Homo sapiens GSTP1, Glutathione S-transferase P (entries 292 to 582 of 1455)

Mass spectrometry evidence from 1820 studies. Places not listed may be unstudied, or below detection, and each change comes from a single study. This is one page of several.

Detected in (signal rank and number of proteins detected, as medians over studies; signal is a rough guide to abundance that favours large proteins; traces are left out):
• CFPAC-1 cells — #66 of 2200 (2 studies, 60 to 71)
• iPSC-derived midbrain progenitor cells — #120 of 6700 (1 study)
• NB1 cells — #130 of 8300 (2 studies)
• esophagus — #74 of 2800 (6 studies, 29 to 170)
• 2-cell embryo — #110 of 6100 (1 study)
• OVCAR-3 cells — #120 of 7300 (3 studies, 38 to 520)
• A549 cells — #110 of 6200 (32 studies, middle half 78 to 280)
• limbal epithelial stem cells — #92 of 4100 (1 study)
• A375R cells — #110 of 5600 (1 study)
• high-grade glioma — #84 of 3500 (2 studies, 79 to 90)
• pancreatic ductal adenocarcinoma cells — #55 of 1400 (1 study)
• dental pulp stem cells — #96 of 4400 (1 study)
• KGN cells — #93 of 4100 (3 studies, 78 to 99)
• LUHMES cells — #100 of 4700 (2 studies, 87 to 110)
• HEL cells — #110 of 5500 (1 study)
• Patu-T cells — #77 of 2800 (1 study)
• BeWo b30 cells — #93 of 4000 (1 study)
• TEX cells — #120 of 6800 (1 study)
• ACH-3P cells — #75 of 2600 (1 study)
• lung microvascular endothelial cells — #100 of 4600 (1 study)
• right ventricle myocardium — #76 of 2600 (1 study)
• menstrual blood-derived mesenchymal stem cells — #53 of 1300 (1 study)
• WM-266-4 cells — #74 of 2500 (1 study)
• olfactory neuroepithelial cells — #81 of 2900 (1 study)
• cholangiocytes — #130 of 7500 (1 study)
• HFFF-TERT fibroblasts (Homo sapiens with human cytomegalovirus) — #120 of 5800 (1 study)
• aortic endothelial cells — #120 of 6100 (2 studies, 94 to 140)
• iPSC-derived myoblasts — #120 of 5700 (1 study)
• jejunal enterocytes — #120 of 6200 (1 study)
• NCI-H23 cells — #110 of 5400 (2 studies, 75 to 150)
• Huh7 cells (Homo sapiens with SARS coronavirus) — #120 of 6500 (1 study)
• OV81.2 cells — #130 of 7200 (1 study)
• neural stem cell spheroids — #80 of 2600 (1 study)
• paraganglioma — #92 of 3500 (1 study)
• ovarian carcinoma — #100 of 4400 (1 study)
• articular chondrocytes — #99 of 4000 (2 studies, 38 to 160)
• PANC-1 cells — #120 of 5300 (9 studies, middle half 70 to 140)
• coronary artery endothelial cells — #98 of 3900 (4 studies, 32 to 740)
• EOL-1 cells — #120 of 5900 (1 study)
• lung — #84 of 2900 (10 studies, middle half 50 to 200)
• differentiated neurons — #90 of 3200 (1 study)
• platelets — #89 of 3100 (7 studies, 73 to 290)
• hESC-derived organoids — #140 of 7200 (1 study)
• A549 cells (Homo sapiens with Influenza B virus) — #120 of 5300 (1 study)
• medulloblastoma — #140 of 7700 (2 studies, 36 to 240)
• SNU-C5 cells — #140 of 8000 (1 study)
• iPSC-derived neural stem cells (Homo sapiens with Zika virus) — #62 of 1500 (1 study)
• nasal epithelium ALI culture — #110 of 4300 (1 study)
• HK-2 cells — #110 of 4600 (2 studies, 99 to 120)
• induced neurons — #120 of 5900 (5 studies, 14 to 440)
• PANC-1 and stellate cell co-culture — #76 of 2200 (1 study)
• myoblasts (Homo sapiens with Zika virus) — #93 of 3300 (1 study)
• MUTZ-3 cells — #100 of 4200 (1 study)
• placenta — #65 of 1600 (3 studies, 59 to 69)
• SNU-C5 cells (Homo sapiens with Escherichia coli) — #160 of 9100 (1 study)
• H226 cells — #92 of 3100 (1 study)
• H9 embryonic stem cells — #110 of 4600 (1 study)
• neutrophils — #91 of 3100 (4 studies, 71 to 160)
• HUVEC-CS cells — #130 of 5900 (1 study)
• lung alveoli — #68 of 1700 (1 study)
• MIA PaCa-2 cells — #120 of 5000 (12 studies, middle half 98 to 140)
• buccal epithelial cells — #35 of 440 (1 study)
• pancreatic cancer cells — #130 of 6300 (3 studies, 75 to 1800)
• A549-hACE2 cells — #140 of 6700 (1 study)
• colon organoids — #97 of 3300 (3 studies, 19 to 180)
• ovary — #100 of 3600 (2 studies, 84 to 120)
• seminal plasma — #47 of 780 (1 study)
• CCRF-CEM cells — #100 of 3600 (1 study)
• monocyte-derived dendritic cells — #78 of 2100 (1 study)
• gingival fibroblasts (Homo sapiens with Human alphaherpesvirus 1) — #120 of 5200 (1 study)
• HEK293T cells — #120 of 5100 (48 studies, middle half 97 to 310)
• endometrial stromal cells — #61 of 1300 (1 study)
• U-937 cells — #120 of 4900 (7 studies, 30 to 370)
• infrarenal aorta — #83 of 2300 (1 study)
• NB4 cells — #120 of 4900 (2 studies, 37 to 200)
• nasal epithelium ALI culture (Homo sapiens with Severe acute respiratory syndrome coronavirus 2) — #110 of 4300 (1 study)
• granulosa cells — #110 of 4000 (4 studies, 52 to 140)
• dental pulp — #51 of 870 (1 study)
• bone marrow mesenchymal progenitor cells — #100 of 3500 (1 study)
• SK-OV-3 cells — #100 of 3400 (6 studies, 42 to 460)
• BE(2)-C cells — #130 of 5400 (2 studies, 47 to 210)
• OPM-2 cells — #160 of 8100 (1 study)
• iPSC-derived skeletal muscle cells — #60 of 1200 (1 study)
• OCI-AML3 cells — #120 of 4300 (3 studies, 110 to 260)
• SK-N-BE(2) cells (Homo sapiens with Human alphaherpesvirus 3) — #130 of 5600 (1 study)
• induced hepatocytes — #140 of 5900 (1 study)
• Huh7 cells (Homo sapiens with Severe acute respiratory syndrome coronavirus 2) — #140 of 5900 (2 studies, 45 to 230)
• A549-hACE2 cells (Homo sapiens with Severe acute respiratory syndrome coronavirus 2) — #150 of 6700 (1 study)
• SCC-25 cells — #100 of 3300 (1 study)
• A549-ACE2 cells (Homo sapiens with Severe acute respiratory syndrome coronavirus 2) — #140 of 5700 (3 studies, 65 to 770)
• luminal progenitor cells — #140 of 5800 (1 study)
• Ewing sarcoma xenograft tumors (Homo sapiens with Mus musculus) — #140 of 5600 (1 study)
• ECRF24 cells — #100 of 3300 (1 study)
• CuFi-5 cells — #110 of 3700 (1 study)
• lymphoma cell lines — #170 of 9100 (1 study)
• ovarian clear cell carcinoma cells — #140 of 6100 (1 study)
• cultured adipocytes — #140 of 6000 (1 study)
• saliva — #42 of 520 (17 studies, middle half 34 to 75)
• WPMY-1 cells — #100 of 3100 (1 study)
• GAMG cells — #150 of 7000 (2 studies, 150 to 160)
• AsPC-1 cells — #120 of 4000 (3 studies, 69 to 140)
• SK-HEP-1 cells — #110 of 3600 (1 study)
• Mono-Mac-6 cells — #140 of 6000 (1 study)
• retina — #120 of 4100 (2 studies, 88 to 150)
• epithelial cells — #100 of 2900 (1 study)
• ERα-CALUX cells — #130 of 4700 (1 study)
• brain microvascular endothelial cells — #130 of 4900 (5 studies, 62 to 170)
• neural retina — #54 of 810 (1 study)
• distal colon — #76 of 1600 (1 study)
• MOLT-4 cells — #140 of 5600 (2 studies, 96 to 190)
• myotubes — #97 of 2500 (3 studies, 48 to 180)
• white blood cells — #89 of 2100 (2 studies, 44 to 130)
• aortic valve — #120 of 3800 (1 study)
• mature scar — #73 of 1400 (1 study)
• gingival crevicular fluid (Homo sapiens with microbial community) — #97 of 2500 (1 study)
• low-density neutrophils — #110 of 3200 (1 study)
• HCT116 cells — #140 of 4900 (33 studies, middle half 81 to 170)
• A549-ACE2 cells — #150 of 5700 (3 studies, 65 to 830)
• proximal colon — #78 of 1600 (1 study)
• Hs 766T cells — #97 of 2400 (2 studies, 81 to 110)
• cultured cancer cells — #180 of 8300 (1 study)
• EGI-1 cells — #150 of 5800 (1 study)
• HPAC cells — #98 of 2400 (3 studies, 93 to 100)
• parietal cortex — #120 of 3700 (1 study)
• monocyte-derived macrophages — #130 of 3900 (10 studies, middle half 98 to 210)
• RS4;11 cells — #150 of 5800 (1 study)
• nasal secretions — #76 of 1400 (1 study)
• brown adipocytes — #110 of 3100 (1 study)
• THP-1 macrophages — #120 of 3200 (11 studies, middle half 66 to 280)
• circulating osteoprogenitor cells — #110 of 2900 (1 study)
• dermal fibroblasts — #150 of 5000 (9 studies, middle half 130 to 240)
• peripheral nerve — #44 of 450 (1 study)
• bone marrow plasma cells — #150 of 4900 (2 studies, 140 to 150)
• meibomian gland carcinoma cells — #130 of 3800 (1 study)
• peripheral blood mononuclear cells — #160 of 5900 (5 studies, 120 to 630)
• bone marrow stromal stem cells — #130 of 3700 (1 study)
• U1 cells (Homo sapiens with Human immunodeficiency virus 1) — #170 of 6400 (1 study)
• breast lobules — #63 of 900 (1 study)
• A549 cells (Homo sapiens with Influenza A virus) — #180 of 7100 (4 studies, 64 to 270)
• HSC-6 cells — #120 of 3200 (1 study)
• exocrine pancreas parenchyma — #100 of 2500 (1 study)
• thoracic aorta — #180 of 6800 (1 study)
• cancer cell lines — #180 of 6900 (2 studies, 98 to 260)
• BJ-5ta cells — #170 of 6400 (1 study)
• trophectoderm stem cells — #120 of 3000 (1 study)
• H441 cells — #190 of 7600 (3 studies, 150 to 760)
• astrocytes — #140 of 4000 (3 studies, 120 to 500)
• skin fibroblasts — #140 of 3900 (10 studies, middle half 85 to 330)
• ES-2 cells — #150 of 4800 (1 study)
• testicular peritubular cells — #110 of 2600 (2 studies, 87 to 130)
• T-ALL cells — #150 of 4800 (2 studies, 140 to 160)
• left ventricle myocardium — #110 of 2700 (3 studies, 63 to 380)
• Hs68 cells — #75 of 1200 (1 study)
• foreskin fibroblasts — #120 of 3000 (3 studies, 91 to 1800)
• adrenal gland — #180 of 6300 (3 studies, 88 to 340)
• HCC38 cells — #70 of 960 (1 study)
• fibroblasts (Homo sapiens with human cytomegalovirus) — #180 of 6600 (1 study)
• Expi293F cells — #130 of 3400 (1 study)
• THP-1 cells — #150 of 4400 (19 studies, middle half 100 to 240)
• RPE1 cells — #120 of 3000 (6 studies, 55 to 360)
• bronchoalveolar lavage fluid (Homo sapiens with Severe acute respiratory syndrome coronavirus 2) — #62 of 720 (1 study)
• MelJuSo cells — #160 of 5000 (2 studies, 58 to 270)
• pancreas — #120 of 2600 (7 studies, 44 to 160)
• exocrine pancreas — #180 of 5800 (2 studies, 93 to 260)
• SK-MEL-147 cells — #210 of 8000 (1 study)
• embryonic stem cells — #200 of 7100 (6 studies, 6 to 1400)
• LPS141 cells — #190 of 6600 (1 study)
• epidermis — #88 of 1400 (6 studies, 44 to 420)
• HT-1080 cells — #160 of 5000 (5 studies, 120 to 410)
• placenta barrier model — #200 of 7000 (1 study)
• mitral valve — #130 of 3000 (1 study)
• OCI-AML2 cells — #170 of 5200 (2 studies, 120 to 220)
• terminal ileum — #91 of 1500 (1 study)
• ReN-derived astrocytes — #110 of 2300 (1 study)
• THP-1 cells (Homo sapiens with Mycobacterium marinum) — #130 of 3100 (1 study)
• iPSC-derived cortical neurons — #170 of 5500 (2 studies, 54 to 290)
• intermediate monocytes — #150 of 4100 (1 study)
• PL-21 cells — #180 of 5700 (1 study)
• SW480 cells — #190 of 6500 (9 studies, middle half 79 to 280)
• semen — #86 of 1300 (2 studies, 47 to 120)
• cerebellum — #150 of 3700 (5 studies, 57 to 860)
• Panc 10.05 cells — #180 of 5500 (1 study)
• MD55A3 cells — #210 of 7700 (1 study)
• right atrial appendage — #150 of 3900 (1 study)
• SIG-M5 cells — #180 of 5800 (1 study)
• transplanted colon organoids — #160 of 4700 (1 study)
• SK-N-SH cells (Homo sapiens with West Nile virus) — #140 of 3200 (1 study)
• HFE cells — #99 of 1700 (1 study)
• SET-2 cells — #190 of 5900 (1 study)
• ML-2 cells — #190 of 5800 (1 study)
• C-28/I2 cells — #150 of 3800 (1 study)
• occipital cortex — #150 of 3800 (1 study)
• Ishikawa cells — #180 of 5400 (2 studies, 40 to 320)
• oral squamous cell carcinoma tissue — #100 of 1700 (1 study)
• gingival crevicular fluid — #73 of 880 (1 study)
• iPSC-derived microglia — #170 of 4800 (4 studies, 100 to 270)
• uterine fluid — #120 of 2400 (1 study)
• MDA-MB-436 cells — #100 of 1600 (1 study)
• epiretinal membrane — #84 of 1200 (1 study)
• hCMEC/D3 cells — #190 of 5500 (2 studies, 110 to 260)
• MRC-5 cells — #150 of 3500 (3 studies, 95 to 260)
• SW480 and SW620 cells — #150 of 3700 (1 study)
• KG-1 cells — #200 of 6000 (1 study)
• appendix — #110 of 2000 (1 study)
• ileum — #150 of 3500 (1 study)
• H460 cells — #180 of 4800 (2 studies, 150 to 200)
• SK-N-SH cells (Homo sapiens with Japanese encephalitis virus) — #150 of 3200 (1 study)
• vertebral bone marrow — #72 of 760 (1 study)
• SK-N-SH cells — #150 of 3300 (1 study)
• A549 cells (Homo sapiens with Simian adenovirus Y25 with Severe acute respiratory syndrome coronavirus 2) — #210 of 6400 (1 study)
• DKFZ-BT40 cells — #200 of 5600 (1 study)
• HFF-1 cells — #180 of 4700 (4 studies, 20 to 230)
• HEK293T cells (Homo sapiens with Severe acute respiratory syndrome coronavirus 2) — #190 of 5200 (1 study)
• kidney — #140 of 2700 (10 studies, middle half 96 to 220)
• HL-60 cells — #180 of 4600 (6 studies, 33 to 2000)
• iPSC-derived cardiac cells — #220 of 6800 (1 study)
• MOLM-13 cells — #190 of 4800 (4 studies, 56 to 440)
• thymus — #150 of 3100 (1 study)
• OCI-AML5 cells — #210 of 5900 (1 study)
• skin — #110 of 1800 (17 studies, middle half 94 to 210)
• leukocytes — #81 of 880 (1 study)
• endometrial organoids — #89 of 1100 (1 study)
• inner limiting membrane — #71 of 670 (1 study)
• cardiac microtissue — #160 of 3300 (1 study)
• tumor pericytes — #210 of 5600 (1 study)
• pancreatic stellate cells — #140 of 2600 (2 studies, 87 to 200)
• ascending colon — #130 of 2300 (1 study)
• Huh7 cells (Homo sapiens with MERS coronavirus) — #230 of 6900 (1 study)
• cancer-associated fibroblasts — #230 of 6700 (2 studies, 180 to 270)
• HFFF-TERT fibroblasts (Homo sapiens with Human betaherpesvirus 5) — #230 of 7000 (2 studies, 210 to 250)
• Calu-3 cells — #240 of 7400 (2 studies, 80 to 400)
• pancreatic tumor stroma — #120 of 1900 (1 study)
• HCC827 cells — #190 of 4500 (2 studies, 34 to 350)
• medulloblastoma tumor — #260 of 8300 (1 study)
• iPSC-derived neuronal cells — #250 of 7600 (1 study)
• maternal-fetal contact region — #99 of 1200 (1 study)
• skeletal muscle myotubes — #170 of 3400 (2 studies, 38 to 300)
• PC-3 cells — #220 of 5800 (10 studies, middle half 170 to 250)
• pancreatic islets — #200 of 4700 (3 studies, 160 to 600)
• colon mucosa — #180 of 3700 (4 studies, 99 to 230)
• bone marrow mesenchymal stromal cells — #200 of 4800 (2 studies, 160 to 240)
• BLM cells — #250 of 7700 (1 study)
• T24 cells — #190 of 4400 (4 studies, 91 to 890)
• synovial fibroblasts — #140 of 2200 (3 studies, 140 to 300)
• liver sinusoidal endothelial cells — #240 of 6800 (1 study)
• brain — #190 of 4500 (4 studies, 120 to 420)
• PLB-985 cells — #220 of 5900 (1 study)
• iPSC-derived macrophages — #200 of 4500 (4 studies, 150 to 250)
• heart left ventricle — #160 of 3100 (5 studies, 150 to 310)
• colorectal adenoma — #210 of 5200 (2 studies, 74 to 350)
• HMEC-1 cells — #170 of 3300 (1 study)
• fibroblastic foci — #130 of 2000 (2 studies, 99 to 170)
• 143B cells — #200 of 4500 (1 study)
• duodenum — #110 of 1300 (2 studies, 86 to 130)
• HEK293 cells — #220 of 5300 (50 studies, middle half 89 to 600)
• colon goblet cells — #240 of 6800 (1 study)
• fibroblasts (Homo sapiens with Murine respirovirus) — #260 of 7300 (1 study)
• skeletal muscle organoids — #91 of 920 (1 study)
• kidney cortex — #210 of 4600 (2 studies, 110 to 310)
• WI-38 cells — #150 of 2500 (1 study)
• iPSC-derived neural cells — #280 of 8300 (1 study)
• HFF-1 cells (Homo sapiens with Human betaherpesvirus 5) — #220 of 5100 (1 study)
• RERF-LC-KJ cells — #180 of 3300 (1 study)
• sputum — #96 of 960 (5 studies, 75 to 130)
• brainstem — #200 of 4000 (1 study)
• bone marrow mesenchymal stem cells — #200 of 4000 (3 studies, 23 to 670)
• dermal microvascular endothelial cells — #260 of 6700 (2 studies, 230 to 280)
• memory T cells — #230 of 5500 (1 study)
• OCI cells — #170 of 2900 (1 study)
• NLF cells — #190 of 3600 (1 study)
• frontal lobe — #170 of 3000 (1 study)
• NCI-H2030 cells — #240 of 5600 (2 studies, 37 to 440)
• HFFF-TERT fibroblasts — #260 of 6900 (2 studies, 230 to 300)
• AC16 cells — #260 of 6500 (2 studies, 230 to 280)
• BEAS-2B cells — #160 of 2500 (3 studies, 78 to 520)
• HFFF-TERT fibroblasts (Homo sapiens with Vaccinia virus) — #270 of 6900 (2 studies, 230 to 300)
• type 1 skeletal muscle fibers — #140 of 1900 (1 study)
• SK-N-SH cells (Homo sapiens with Severe acute respiratory syndrome coronavirus 2) — #220 of 4600 (1 study)
• pericytes — #260 of 6500 (1 study)
• carotid artery — #110 of 1200 (2 studies, 84 to 140)
• frontal cortex — #190 of 3500 (6 studies, 130 to 760)
• naive T cells — #240 of 5400 (1 study)
• type 2 skeletal muscle fibers — #140 of 1900 (1 study)
• fibroblasts — #250 of 5700 (6 studies, 87 to 550)
• AC16 cells (Homo sapiens with Severe acute respiratory syndrome coronavirus 2) — #220 of 4400 (1 study)
• podocytes — #170 of 2700 (2 studies, 44 to 300)
• iPS cells — #190 of 3400 (5 studies, 44 to 230)
• pancreatic stroma — #150 of 2000 (1 study)
• adipose-derived mesenchymal stromal cells — #25 of 57 (1 study)
• craniopharyngioma — #200 of 3600 (1 study)
• epidermal keratinocytes — #180 of 2900 (3 studies, 17 to 340)